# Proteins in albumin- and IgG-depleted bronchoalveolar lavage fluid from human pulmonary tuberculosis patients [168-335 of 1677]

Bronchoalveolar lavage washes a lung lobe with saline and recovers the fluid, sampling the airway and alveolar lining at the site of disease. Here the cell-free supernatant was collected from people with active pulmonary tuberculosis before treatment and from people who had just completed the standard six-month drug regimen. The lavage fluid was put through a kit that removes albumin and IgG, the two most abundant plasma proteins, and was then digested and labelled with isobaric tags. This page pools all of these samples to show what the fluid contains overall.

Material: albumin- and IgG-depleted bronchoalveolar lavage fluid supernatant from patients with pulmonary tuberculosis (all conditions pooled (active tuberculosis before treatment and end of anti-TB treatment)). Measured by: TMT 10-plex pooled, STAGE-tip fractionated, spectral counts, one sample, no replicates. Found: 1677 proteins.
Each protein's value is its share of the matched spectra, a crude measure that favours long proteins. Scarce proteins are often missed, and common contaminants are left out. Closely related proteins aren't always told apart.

C2 (Complement C2) [P06681]: 0.12%; TXNRD1 (Thioredoxin reductase 1, cytoplasmic) [Q16881]: 0.12%; ALDOA (Fructose-bisphosphate aldolase A) [P04075]: 0.12%; LCN2 (Neutrophil gelatinase-associated lipocalin) [P80188]: 0.12%; VPS35 (Vacuolar protein sorting-associated protein 35) [Q96QK1]: 0.12%; IDH1 (Isocitrate dehydrogenase [NADP] cytoplasmic) [O75874]: 0.12%; HRG (Histidine-rich glycoprotein) [P04196]: 0.12%; EEF1A1 (Elongation factor 1-alpha 1) [P68104]: 0.12%; CAND1 (Cullin-associated NEDD8-dissociated protein 1) [Q86VP6]: 0.12%; ANXA11 (Annexin A11) [P50995]: 0.12%; DDB1 (DNA damage-binding protein 1) [Q16531]: 0.12%; H2BC5 (Histone H2B type 1-D) [P58876]: 0.12%; LEG1 (Protein LEG1 homolog) [Q6P5S2]: 0.12%; TPPP3 (Tubulin polymerization-promoting protein family member 3) [Q9BW30]: 0.12%; CLU (Clusterin) [P10909]: 0.11%; CAPZB (F-actin-capping protein subunit beta) [P47756]: 0.11%.
SERPINB6 (Serpin B6) [P35237]: 0.11%; SERPIND1 (Heparin cofactor 2) [P05546]: 0.11%; PREP (Prolyl endopeptidase) [P48147]: 0.11%; FLNB (Filamin-B) [O75369]: 0.11%; AMBP (Protein AMBP) [P02760]: 0.11%; CCT8 (T-complex protein 1 subunit theta) [P50990]: 0.11%; ICAM1 (Intercellular adhesion molecule 1) [P05362]: 0.11%; DPP3 (Dipeptidyl peptidase 3) [Q9NY33]: 0.11%; GDI1 (Rab GDP dissociation inhibitor alpha) [P31150]: 0.11%; CTSC (Dipeptidyl peptidase 1) [P53634]: 0.11%; CALR (Calreticulin) [P27797]: 0.11%; PGM1 (Phosphoglucomutase-1) [P36871]: 0.11%; EEF1G (Elongation factor 1-gamma) [P26641]: 0.11%; CD55 (Complement decay-accelerating factor) [P08174]: 0.11%; ITGB2 (Integrin beta-2) [P05107]: 0.11%; CES1 (Liver carboxylesterase 1) [P23141]: 0.11%.
PEPD (Xaa-Pro dipeptidase) [P12955]: 0.11%; NCF2 (Neutrophil cytosol factor 2) [P19878]: 0.11%; AHSG (Alpha-2-HS-glycoprotein) [P02765]: 0.11%; C5 (Complement C5) [P01031]: 0.11%; GAA (Lysosomal alpha-glucosidase) [P10253]: 0.11%; PPIA (Peptidyl-prolyl cis-trans isomerase A) [P62937]: 0.11%; PNP (Purine nucleoside phosphorylase) [P00491]: 0.11%; EFEMP1 (EGF-containing fibulin-like extracellular matrix protein 1) [Q12805]: 0.11%; C9 (Complement component C9) [P02748]: 0.11%; PLS3 (Plastin-3) [P13797]: 0.11%; PDIA3 (Protein disulfide-isomerase A3) [P30101]: 0.11%; C1R (Complement C1r subcomponent) [P00736]: 0.11%; TCN1 (Transcobalamin-1) [P20061]: 0.11%; TYMP (Thymidine phosphorylase) [P19971]: 0.11%; PROM1 (Prominin-1) [O43490]: 0.11%; AKR1C1 (Aldo-keto reductase family 1 member C1) [Q04828]: 0.11%.
GPD1 (Glycerol-3-phosphate dehydrogenase [NAD(+)], cytoplasmic) [P21695]: 0.1%; ATP6V1A (V-type proton ATPase catalytic subunit A) [P38606]: 0.1%; CA1 (Carbonic anhydrase 1) [P00915]: 0.1%; JCHAIN (Immunoglobulin J chain) [P01591]: 0.1%; CAPS (Calcyphosin) [Q13938]: 0.1%; CAPN2 (Calpain-2 catalytic subunit) [P17655]: 0.1%; LRG1 (Leucine-rich alpha-2-glycoprotein) [P02750]: 0.098%; VTN (Vitronectin) [P04004]: 0.098%; RPS27A (Ubiquitin-ribosomal protein eS31 fusion protein) [P62979]: 0.098%; CAT (Catalase) [P04040]: 0.096%; SERPINA7 (Thyroxine-binding globulin) [P05543]: 0.096%; ACE (Angiotensin-converting enzyme) [P12821]: 0.096%; EML2 (Echinoderm microtubule-associated protein-like 2) [O95834]: 0.096%; CRTAC1 (Cartilage acidic protein 1) [Q9NQ79]: 0.096%; H4C1 (Histone H4) [P62805]: 0.096%; IGLC2 (Immunoglobulin lambda constant 2) [P0DOY2]: 0.096%.
PARK7 (Parkinson disease protein 7) [Q99497]: 0.096%; MSLN (Mesothelin) [Q13421]: 0.096%; GOLM1 (Golgi membrane protein 1) [Q8NBJ4]: 0.096%; S100A11 (Protein S100-A11) [P31949]: 0.096%; ST13 (Hsc70-interacting protein) [P50502]: 0.093%; LASP1 (LIM and SH3 domain protein 1) [Q14847]: 0.093%; AKR1B1 (Aldo-keto reductase family 1 member B1) [P15121]: 0.093%; NUCB2 (Nucleobindin-2) [P80303]: 0.093%; ANXA7 (Annexin A7) [P20073]: 0.093%; CLIC6 (Chloride intracellular channel protein 6) [Q96NY7]: 0.093%; PSMA1 (Proteasome subunit alpha type-1) [P25786]: 0.093%; COTL1 (Coactosin-like protein) [Q14019]: 0.093%; STOM (Stomatin) [P27105]: 0.093%; AHCY (Adenosylhomocysteinase) [P23526]: 0.093%; GLOD4 (Glyoxalase domain-containing protein 4) [Q9HC38]: 0.093%; ADH1C (Alcohol dehydrogenase 1C) [P00326]: 0.091%.
EIF4A1 (Eukaryotic initiation factor 4A-I) [P60842]: 0.091%; UGP2 (UTP--glucose-1-phosphate uridylyltransferase) [Q16851]: 0.091%; GSR (Glutathione reductase, mitochondrial) [P00390]: 0.091%; DPP4 (Dipeptidyl peptidase 4) [P27487]: 0.091%; KRT19 (Keratin, type I cytoskeletal 19) [P08727]: 0.088%; GCLC (Glutamate--cysteine ligase catalytic subunit) [P48506]: 0.088%; CAST (Calpastatin) [P20810]: 0.088%; NPC2 (NPC intracellular cholesterol transporter 2) [P61916]: 0.088%; ALDH2 (Aldehyde dehydrogenase, mitochondrial) [P05091]: 0.088%; SERPINF1 (Pigment epithelium-derived factor) [P36955]: 0.088%; CD44 (CD44 antigen) [P16070]: 0.088%; AKR1B10 (Aldo-keto reductase family 1 member B10) [O60218]: 0.085%; PGM2 (Phosphopentomutase) [Q96G03]: 0.085%; APEH (Acylamino-acid-releasing enzyme) [P13798]: 0.085%; ALDH9A1 (4-trimethylaminobutyraldehyde dehydrogenase) [P49189]: 0.085%; LRRFIP1 (Leucine-rich repeat flightless-interacting protein 1) [Q32MZ4]: 0.085%.
ITIH1 (Inter-alpha-trypsin inhibitor heavy chain H1) [P19827]: 0.085%; IGHG3 (Immunoglobulin heavy constant gamma 3) [P01860]: 0.083%; PSME1 (Proteasome activator complex subunit 1) [Q06323]: 0.083%; CDC37 (Hsp90 co-chaperone Cdc37) [Q16543]: 0.083%; VPS26A (Vacuolar protein sorting-associated protein 26A) [O75436]: 0.083%; C6 (Complement component C6) [P13671]: 0.083%; RRBP1 (Ribosome-binding protein 1) [Q9P2E9]: 0.083%; PYGL (Glycogen phosphorylase, liver form) [P06737]: 0.083%; ANPEP (Aminopeptidase N) [P15144]: 0.083%; SAMHD1 (Deoxynucleoside triphosphate triphosphohydrolase SAMHD1) [Q9Y3Z3]: 0.083%; C8A (Complement component C8 alpha chain) [P07357]: 0.083%; PTPRC (Receptor-type tyrosine-protein phosphatase C) [P08575]: 0.08%; RPSA (Small ribosomal subunit protein uS2) [P08865]: 0.08%; STAT1 (Signal transducer and activator of transcription 1-alpha/beta) [P42224]: 0.08%; LDHA (L-lactate dehydrogenase A chain) [P00338]: 0.08%; SERPINF2 (Alpha-2-antiplasmin) [P08697]: 0.08%.
ARHGDIA (Rho GDP-dissociation inhibitor 1) [P52565]: 0.08%; NCL (Nucleolin) [P19338]: 0.08%; ARPC1B (Actin-related protein 2/3 complex subunit 1B) [O15143]: 0.08%; TFRC (Transferrin receptor protein 1) [P02786]: 0.08%; S100A6 (Protein S100-A6) [P06703]: 0.08%; CORO1B (Coronin-1B) [Q9BR76]: 0.08%; ALDH3B1 (Aldehyde dehydrogenase family 3 member B1) [P43353]: 0.078%; HEXA (Beta-hexosaminidase subunit alpha) [P06865]: 0.078%; COPA (Coatomer subunit alpha) [P53621]: 0.078%; MVP (Major vault protein) [Q14764]: 0.078%; CTSB (Cathepsin B) [P07858]: 0.078%; SSB (Lupus La protein) [P05455]: 0.078%; H3C1 (Histone H3.1) [P68431]: 0.078%; PTMA (Prothymosin alpha) [P06454]: 0.078%; SERPINA6 (Corticosteroid-binding globulin) [P08185]: 0.078%; PTPN6 (Tyrosine-protein phosphatase non-receptor type 6) [P29350]: 0.078%.
HDGF (Hepatoma-derived growth factor) [P51858]: 0.078%; LSP1 (Lymphocyte-specific protein 1) [P33241]: 0.078%; EEF2 (Elongation factor 2) [P13639]: 0.078%; RAB1A (Ras-related protein Rab-1A) [P62820]: 0.078%; MUC1 (Mucin-1) [P15941]: 0.078%; F12 (Coagulation factor XII) [P00748]: 0.078%; CPPED1 (Serine/threonine-protein phosphatase CPPED1) [Q9BRF8]: 0.078%; PPP1CA (Serine/threonine-protein phosphatase PP1-alpha catalytic subunit) [P62136]: 0.075%; EPS8L2 (Epidermal growth factor receptor kinase substrate 8-like protein 2) [Q9H6S3]: 0.075%; HBD (Hemoglobin subunit delta) [P02042]: 0.075%; LGALS3 (Galectin-3) [P17931]: 0.075%; ITGAM (Integrin alpha-M) [P11215]: 0.075%; APCS (Serum amyloid P-component) [P02743]: 0.075%; BPIFB2 (BPI fold-containing family B member 2) [Q8N4F0]: 0.075%; PTGES3 (Prostaglandin E synthase 3) [Q15185]: 0.075%; PITPNA (Phosphatidylinositol transfer protein alpha isoform) [Q00169]: 0.075%.
PSMA6 (Proteasome subunit alpha type-6) [P60900]: 0.073%; TARS1 (Threonine--tRNA ligase 1, cytoplasmic) [P26639]: 0.073%; ACTR2 (Actin-related protein 2) [P61160]: 0.073%; MANBA (Beta-mannosidase) [O00462]: 0.073%; PRDX2 (Peroxiredoxin-2) [P32119]: 0.073%; AP1B1 (AP-1 complex subunit beta-1) [Q10567]: 0.073%; EFHD2 (EF-hand domain-containing protein D2) [Q96C19]: 0.073%; FUCA1 (Tissue alpha-L-fucosidase) [P04066]: 0.073%; KYNU (Kynureninase) [Q16719]: 0.073%; ANP32A (Acidic leucine-rich nuclear phosphoprotein 32 family member A) [P39687]: 0.073%; USP5 (Ubiquitin carboxyl-terminal hydrolase 5) [P45974]: 0.073%; DBNL (Drebrin-like protein) [Q9UJU6]: 0.073%; COPB2 (Coatomer subunit beta') [P35606]: 0.073%; NUDC (Nuclear migration protein nudC) [Q9Y266]: 0.073%; HCLS1 (Hematopoietic lineage cell-specific protein) [P14317]: 0.07%; PROS1 (Vitamin K-dependent protein S) [P07225]: 0.07%.
ALPL (Alkaline phosphatase, tissue-nonspecific isozyme) [P05186]: 0.07%; FTL (Ferritin light chain) [P02792]: 0.07%; C1S (Complement C1s subcomponent) [P09871]: 0.07%; FBLN1 (Fibulin-1) [P23142]: 0.07%; PGAM1 (Phosphoglycerate mutase 1) [P18669]: 0.07%; SLC34A2 (Sodium-dependent phosphate transport protein 2B) [O95436]: 0.07%; PRDX5 (Peroxiredoxin-5, mitochondrial) [P30044]: 0.07%; CTSH (Pro-cathepsin H) [P09668]: 0.07%.